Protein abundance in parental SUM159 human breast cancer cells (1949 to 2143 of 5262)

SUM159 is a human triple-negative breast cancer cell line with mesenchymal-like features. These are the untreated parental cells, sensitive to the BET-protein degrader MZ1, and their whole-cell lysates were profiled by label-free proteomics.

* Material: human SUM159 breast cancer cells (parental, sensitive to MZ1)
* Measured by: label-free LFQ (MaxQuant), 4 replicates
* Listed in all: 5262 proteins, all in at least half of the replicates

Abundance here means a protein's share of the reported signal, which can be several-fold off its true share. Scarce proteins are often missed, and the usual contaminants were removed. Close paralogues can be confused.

| symbol | accession | description | amount (ppm) |
| --- | --- | --- | --- |
| LIMS1 | P48059 | LIM and senescent cell antigen-like-containing domain protein 1 | 51 |
| UBXN7 | O94888 | UBX domain-containing protein 7 | 51 |
| SEL1L | Q9UBV2 | Protein sel-1 homolog 1 | 51 |
| TRIOBP | Q9H2D6 | TRIO and F-actin-binding protein | 51 |
| RRP1 | P56182 | Ribosomal RNA processing protein 1 homolog A | 51 |
| CSTF1 | Q05048 | Cleavage stimulation factor subunit 1 | 51 |
| TRIP11 | Q15643 | Thyroid receptor-interacting protein 11 | 51 |
| ABHD10 | Q9NUJ1 | Palmitoyl-protein thioesterase ABHD10, mitochondrial | 51 |
| PPIL4 | Q8WUA2 | Peptidyl-prolyl cis-trans isomerase-like 4 | 50 |
| IFITM3 | Q01628 | Interferon-induced transmembrane protein 3 | 50 |
| SMARCC2 | Q8TAQ2 | SWI/SNF complex subunit SMARCC2 | 50 |
| LSM3 | P62310 | U6 snRNA-associated Sm-like protein LSm3 | 50 |
| TTC1 | Q99614 | Tetratricopeptide repeat protein 1 | 50 |
| POLR2A | P24928 | DNA-directed RNA polymerase II subunit RPB1 | 50 |
| NOL10 | Q9BSC4 | Nucleolar protein 10 | 50 |
| MRPL43 | Q8N983 | Large ribosomal subunit protein mL43 | 50 |
| ARFGAP3 | Q9NP61 | ADP-ribosylation factor GTPase-activating protein 3 | 50 |
| NR3C1 | P04150 | Glucocorticoid receptor | 50 |
| MRPS35 | P82673 | Small ribosomal subunit protein mS35 | 50 |
| EIF2B3 | Q9NR50 | Translation initiation factor eIF2B subunit gamma | 50 |
| PAF1 | Q8N7H5 | RNA polymerase II-associated factor 1 homolog | 50 |
| DHX16 | O60231 | Pre-mRNA-splicing factor ATP-dependent RNA helicase DHX16 | 50 |
| AFG2A | Q8NB90 | ATPase family gene 2 protein homolog A | 49 |
| SLC35B2 | Q8TB61 | Adenosine 3'-phospho 5'-phosphosulfate transporter 1 | 49 |
| LPP | Q93052 | Lipoma-preferred partner | 49 |
| HEBP1 | Q9NRV9 | Heme-binding protein 1 | 49 |
| COL6A2 | P12110 | Collagen alpha-2(VI) chain | 49 |
| MAGT1 | Q9H0U3 | Dolichyl-diphosphooligosaccharide--protein glycosyltransferase subunit MAGT1 | 49 |
| CBFB | Q13951 | Core-binding factor subunit beta | 49 |
| FTO | Q9C0B1 | Alpha-ketoglutarate-dependent dioxygenase FTO | 49 |
| SETD3 | Q86TU7 | Actin-histidine N-methyltransferase | 49 |
| NOP16 | Q9Y3C1 | Nucleolar protein 16 | 49 |
| PLS1 | Q14651 | Plastin-1 | 49 |
| PUS7 | Q96PZ0 | Pseudouridylate synthase 7 homolog | 49 |
| PIN1 | Q13526 | Peptidyl-prolyl cis-trans isomerase NIMA-interacting 1 | 49 |
| MRPL1 | Q9BYD6 | Large ribosomal subunit protein uL1m | 49 |
| NDUFS2 | O75306 | NADH dehydrogenase [ubiquinone] iron-sulfur protein 2, mitochondrial | 49 |
| PGP | A6NDG6 | Glycerol-3-phosphate phosphatase | 49 |
| ABHD12 | Q8N2K0 | Lysophosphatidylserine lipase ABHD12 | 49 |
| NUP35 | Q8NFH5 | Nucleoporin NUP35 | 49 |
| GBA1 | P04062 | Lysosomal acid glucosylceramidase | 49 |
| NDUFB9 | Q9Y6M9 | NADH dehydrogenase [ubiquinone] 1 beta subcomplex subunit 9 | 49 |
| PPM1F | P49593 | Protein phosphatase 1F | 49 |
| CYB5R1 | Q9UHQ9 | NADH-cytochrome b5 reductase 1 | 49 |
| MRPS34 | P82930 | Small ribosomal subunit protein mS34 | 49 |
| YAP1 | P46937 | Transcriptional coactivator YAP1 | 49 |
| CASP3 | P42574 | Caspase-3 | 49 |
| TRMT1 | Q9NXH9 | tRNA (guanine(26)-N(2))-dimethyltransferase | 49 |
| PIGS | Q96S52 | GPI-anchor transamidase component PIGS | 49 |
| PURA | Q00577 | Transcriptional activator protein Pur-alpha | 49 |
| KPNA3 | O00505 | Importin subunit alpha-4 | 48 |
| TXNDC9 | O14530 | Thioredoxin domain-containing protein 9 | 48 |
| RAB1A | P62820 | Ras-related protein Rab-1A | 48 |
| PQBP1 | O60828 | Polyglutamine-binding protein 1 | 48 |
| DCTD | P32321 | Deoxycytidylate deaminase | 48 |
| EXOSC7 | Q15024 | Exosome complex component RRP42 | 48 |
| DMXL2 | Q8TDJ6 | DmX-like protein 2 | 48 |
| PDHX | O00330 | Pyruvate dehydrogenase protein X component, mitochondrial | 48 |
| EXOC7 | Q9UPT5 | Exocyst complex component 7 | 48 |
| ATP2B4 | P23634 | Plasma membrane calcium-transporting ATPase 4 | 48 |
| HNRNPH2 | P55795 | Heterogeneous nuclear ribonucleoprotein H2 | 48 |
| SMNDC1 | O75940 | Survival of motor neuron-related-splicing factor 30 | 48 |
| STRN3 | Q13033 | Striatin-3 | 48 |
| MRPS2 | Q9Y399 | Small ribosomal subunit protein uS2m | 48 |
| GNS | P15586 | N-acetylglucosamine-6-sulfatase | 48 |
| RFC2 | P35250 | Replication factor C subunit 2 | 48 |
| SPARC | P09486 | SPARC | 48 |
| SLC7A5 | Q01650 | Large neutral amino acids transporter small subunit 1 | 48 |
| GFUS | Q13630 | GDP-L-fucose synthase | 48 |
| ARL2 | P36404 | ADP-ribosylation factor-like protein 2 | 48 |
| GMDS | O60547 | GDP-mannose 4,6 dehydratase | 48 |
| SNTB2 | Q13425 | Beta-2-syntrophin | 48 |
| PCYT1A | P49585 | Choline-phosphate cytidylyltransferase A | 48 |
| PRPS1 | P60891 | Ribose-phosphate pyrophosphokinase 1 | 48 |
| OGT | O15294 | UDP-N-acetylglucosamine--peptide N-acetylglucosaminyltransferase 110 kDa subunit | 47 |
| PDCD10 | Q9BUL8 | Programmed cell death protein 10 | 47 |
| BAZ1B | Q9UIG0 | Tyrosine-protein kinase BAZ1B | 47 |
| RIN1 | Q13671 | Ras and Rab interactor 1 | 47 |
| USP47 | Q96K76 | Ubiquitin carboxyl-terminal hydrolase 47 | 47 |
| CDKN2AIP | Q9NXV6 | CDKN2A-interacting protein | 47 |
| NXF1 | Q9UBU9 | Nuclear RNA export factor 1 | 47 |
| COPS7A | Q9UBW8 | COP9 signalosome complex subunit 7a | 47 |
| PPP2R2A | P63151 | Serine/threonine-protein phosphatase 2A 55 kDa regulatory subunit B alpha isoform | 47 |
| STIM1 | Q13586 | Stromal interaction molecule 1 | 47 |
| PELO | Q9BRX2 | Protein pelota homolog | 47 |
| NEDD4 | P46934 | E3 ubiquitin-protein ligase NEDD4 | 47 |
| MPI | P34949 | Mannose-6-phosphate isomerase | 47 |
| SLC4A7 | Q9Y6M7 | Sodium bicarbonate cotransporter 3 | 47 |
| LUC7L3 | O95232 | Luc7-like protein 3 | 47 |
| AKR1C2 | P52895 | Aldo-keto reductase family 1 member C2 | 47 |
| RRP9 | O43818 | U3 small nucleolar RNA-interacting protein 2 | 47 |
| DCXR | Q7Z4W1 | L-xylulose reductase | 47 |
| CSK | P41240 | Tyrosine-protein kinase CSK | 47 |
| IGFBP7 | Q16270 | Insulin-like growth factor-binding protein 7 | 47 |
| HDGFL2 | Q7Z4V5 | Hepatoma-derived growth factor-related protein 2 | 47 |
| TIMM50 | Q3ZCQ8 | Mitochondrial import inner membrane translocase subunit TIM50 | 47 |
| RBM4 | Q9BWF3 | RNA-binding protein 4 | 47 |
| CSPG4 | Q6UVK1 | Chondroitin sulfate proteoglycan 4 | 47 |
| EXOSC6 | Q5RKV6 | Exosome complex component MTR3 | 47 |
| ADNP | Q9H2P0 | Activity-dependent neuroprotector homeobox protein | 46 |
| EXOSC2 | Q13868 | Exosome complex component RRP4 | 46 |
| CEP164 | Q9UPV0 | Centrosomal protein of 164 kDa | 46 |
| PRKAA1 | Q13131 | 5'-AMP-activated protein kinase catalytic subunit alpha-1 | 46 |
| CPPED1 | Q9BRF8 | Serine/threonine-protein phosphatase CPPED1 | 46 |
| MRPL16 | Q9NX20 | Large ribosomal subunit protein uL16m | 46 |
| SMARCC1 | Q92922 | SWI/SNF complex subunit SMARCC1 | 46 |
| MRPL13 | Q9BYD1 | Large ribosomal subunit protein uL13m | 46 |
| AGK | Q53H12 | Acylglycerol kinase, mitochondrial | 46 |
| CSNK2A2 | P19784 | Casein kinase II subunit alpha' | 46 |
| INTS1 | Q8N201 | Integrator complex subunit 1 | 46 |
| CNBP | P62633 | CCHC-type zinc finger nucleic acid binding protein | 46 |
| SCRIB | Q14160 | Protein scribble homolog | 46 |
| ARMT1 | Q9H993 | Damage-control phosphatase ARMT1 | 46 |
| KIRREL1 | Q96J84 | Kin of IRRE-like protein 1 | 46 |
| PPP1R8 | Q12972 | Nuclear inhibitor of protein phosphatase 1 | 46 |
| WDR75 | Q8IWA0 | WD repeat-containing protein 75 | 46 |
| ARHGAP35 | Q9NRY4 | Rho GTPase-activating protein 35 | 46 |
| GSTK1 | Q9Y2Q3 | Glutathione S-transferase kappa 1 | 46 |
| GATAD2B | Q8WXI9 | Transcriptional repressor p66-beta | 46 |
| NPC1 | O15118 | NPC intracellular cholesterol transporter 1 | 46 |
| SEC24B | O95487 | Protein transport protein Sec24B | 46 |
| SLAIN2 | Q9P270 | SLAIN motif-containing protein 2 | 46 |
| UBXN1 | Q04323 | UBX domain-containing protein 1 | 46 |
| UQCRQ | O14949 | Cytochrome b-c1 complex subunit 8 | 45 |
| HSPB8 | Q9UJY1 | Heat shock protein beta-8 | 45 |
| NOP14 | P78316 | Nucleolar protein 14 | 45 |
| ADPGK | Q9BRR6 | ADP-dependent glucokinase | 45 |
| DNAJC10 | Q8IXB1 | DnaJ homolog subfamily C member 10 | 45 |
| COL6A1 | P12109 | Collagen alpha-1(VI) chain | 45 |
| ARFIP1 | P53367 | Arfaptin-1 | 45 |
| CHCHD3 | Q9NX63 | MICOS complex subunit MIC19 | 45 |
| UBL4A | P11441 | Ubiquitin-like protein 4A | 45 |
| MAD2L1 | Q13257 | Mitotic spindle assembly checkpoint protein MAD2A | 45 |
| CORO7 | P57737 | Coronin-7 | 45 |
| METAP2 | P50579 | Methionine aminopeptidase 2 | 45 |
| IDH3G | P51553 | Isocitrate dehydrogenase [NAD] subunit gamma, mitochondrial | 45 |
| ATP6V1G1 | O75348 | V-type proton ATPase subunit G 1 | 45 |
| PLA2G4A | P47712 | Cytosolic phospholipase A2 | 45 |
| PARVA | Q9NVD7 | Alpha-parvin | 45 |
| MTOR | P42345 | Serine/threonine-protein kinase mTOR | 45 |
| FKBP7 | Q9Y680 | Peptidyl-prolyl cis-trans isomerase FKBP7 | 45 |
| NHLRC2 | Q8NBF2 | NHL repeat-containing protein 2 | 45 |
| KIF11 | P52732 | Kinesin-like protein KIF11 | 45 |
| BCAR1 | P56945 | Breast cancer anti-estrogen resistance protein 1 | 45 |
| GMFB | P60983 | Glia maturation factor beta | 45 |
| ALCAM | Q13740 | CD166 antigen | 44 |
| VAC14 | Q08AM6 | Protein VAC14 homolog | 44 |
| CLPP | Q16740 | ATP-dependent Clp protease proteolytic subunit, mitochondrial | 44 |
| LTV1 | Q96GA3 | Protein LTV1 homolog | 44 |
| GDA | Q9Y2T3 | Guanine deaminase | 44 |
| TPP1 | O14773 | Tripeptidyl-peptidase 1 | 44 |
| ABHD14B | Q96IU4 | Putative protein-lysine deacylase ABHD14B | 44 |
| NMI | Q13287 | N-myc-interactor | 44 |
| GPKOW | Q92917 | G-patch domain and KOW motifs-containing protein | 44 |
| BYSL | Q13895 | Bystin | 44 |
| PSMG2 | Q969U7 | Proteasome assembly chaperone 2 | 44 |
| TOMM20 | Q15388 | Mitochondrial import receptor subunit TOM20 homolog | 44 |
| BMS1 | Q14692 | Ribosome biogenesis protein BMS1 homolog | 44 |
| CRK | P46108 | Adapter molecule crk | 44 |
| PPFIBP1 | Q86W92 | Liprin-beta-1 | 44 |
| TIMM9 | Q9Y5J7 | Mitochondrial import inner membrane translocase subunit Tim9 | 44 |
| CLTB | P09497 | Clathrin light chain B | 44 |
| MRPS31 | Q92665 | Small ribosomal subunit protein mS31 | 44 |
| TSR1 | Q2NL82 | Pre-rRNA-processing protein TSR1 homolog | 44 |
| RABGGTA | Q92696 | Geranylgeranyl transferase type-2 subunit alpha | 44 |
| GPAM | Q9HCL2 | Glycerol-3-phosphate acyltransferase 1, mitochondrial | 44 |
| BPNT2 | Q9NX62 | Golgi-resident adenosine 3',5'-bisphosphate 3'-phosphatase | 43 |
| CPSF1 | Q10570 | Cleavage and polyadenylation specificity factor subunit 1 | 43 |
| WDR46 | O15213 | WD repeat-containing protein 46 | 43 |
| COL5A1 | P20908 | Collagen alpha-1(V) chain | 43 |
| GATAD2A | Q86YP4 | Transcriptional repressor p66-alpha | 43 |
| SLC25A10 | Q9UBX3 | Mitochondrial dicarboxylate carrier | 43 |
| NUP43 | Q8NFH3 | Nucleoporin Nup43 | 43 |
| WBP11 | Q9Y2W2 | WW domain-binding protein 11 | 43 |
| IRF2BP2 | Q7Z5L9 | Interferon regulatory factor 2-binding protein 2 | 43 |
| GOLGA2 | Q08379 | Golgin subfamily A member 2 | 43 |
| RNF40 | O75150 | E3 ubiquitin-protein ligase BRE1B | 43 |
| PURB | Q96QR8 | Transcriptional regulator protein Pur-beta | 43 |
| TRA2A | Q13595 | Transformer-2 protein homolog alpha | 43 |
| HSDL2 | Q6YN16 | Hydroxysteroid dehydrogenase-like protein 2 | 43 |
| CSNK1A1 | P48729 | Casein kinase I isoform alpha | 43 |
| SYPL1 | Q16563 | Synaptophysin-like protein 1 | 43 |
| SLC7A1 | P30825 | High affinity cationic amino acid transporter 1 | 43 |
| EPB41L2 | O43491 | Band 4.1-like protein 2 | 43 |
| SKIC8 | Q9GZS3 | Superkiller complex protein 8 | 43 |
| DHX38 | Q92620 | Pre-mRNA-splicing factor ATP-dependent RNA helicase PRP16 | 43 |
| FNDC3B | Q53EP0 | Fibronectin type III domain-containing protein 3B | 43 |
| GNB2 | P62879 | Guanine nucleotide-binding protein G(I)/G(S)/G(T) subunit beta-2 | 43 |
| CTSA | P10619 | Lysosomal protective protein | 43 |
| BRD4 | O60885 | Bromodomain-containing protein 4 | 43 |
| LEMD2 | Q8NC56 | LEM domain-containing protein 2 | 43 |
| BICD2 | Q8TD16 | Protein bicaudal D homolog 2 | 43 |
| MRPL9 | Q9BYD2 | Large ribosomal subunit protein bL9m | 43 |
| ACOX1 | Q15067 | Peroxisomal acyl-coenzyme A oxidase 1 | 42 |
| MRPS7 | Q9Y2R9 | Small ribosomal subunit protein uS7m | 42 |